**Eukaryotic translation initiation factor 3 subunit E (Tb927.11.11590) in Trypanosoma brucei**

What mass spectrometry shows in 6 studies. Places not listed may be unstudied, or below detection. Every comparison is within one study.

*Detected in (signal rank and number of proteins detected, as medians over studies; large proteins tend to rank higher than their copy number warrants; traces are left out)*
- bloodstream form  rank 520 of 3900 (1 study)
- cultured cells  rank 590 of 3700 (4 studies, 300 to 730)

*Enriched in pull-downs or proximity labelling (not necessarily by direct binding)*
- anti-GFP pull-downs from cryomilled Trypanosoma brucei cells; TbVPS23 pull-down vs untagged control pull-down: 4.7-fold (n=2)